# aat-3 Amino Acid Transporter, Caenorhabditis elegans

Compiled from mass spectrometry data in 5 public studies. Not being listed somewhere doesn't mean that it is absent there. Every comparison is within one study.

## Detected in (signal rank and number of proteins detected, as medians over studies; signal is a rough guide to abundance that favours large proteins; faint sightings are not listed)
whole organism | rank 2300 of 5300 (1 study)
whole animal | rank 3900 of 6000 (1 study)

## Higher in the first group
insoluble protein aggregates from Caenorhabditis elegans; day 6 vs day 0, wild type: quantified only in wt D6 (n=3)
whole Caenorhabditis elegans worms; ufd-3 mutant vs wild type: 1.8-fold (n=3)
whole adult C. elegans worms; day 15 vs day 1 of adulthood, wild type: 1.9-fold (n=4)

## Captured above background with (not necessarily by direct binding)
streptavidin pull-downs of biotinylated proteins from whole L4/young adult Caenorhabditis elegans MP3 strain; SUTU-7::TurboID pull-down vs SEC-61.B TurboID control: 2.4-fold (n=3)
streptavidin pull-downs of biotinylated proteins from whole L4/young adult Caenorhabditis elegans MP3 strain; SUTU-7::TurboID pull-down in maco-1 mutant vs SEC-61.B TurboID control: 2.8-fold (n=3)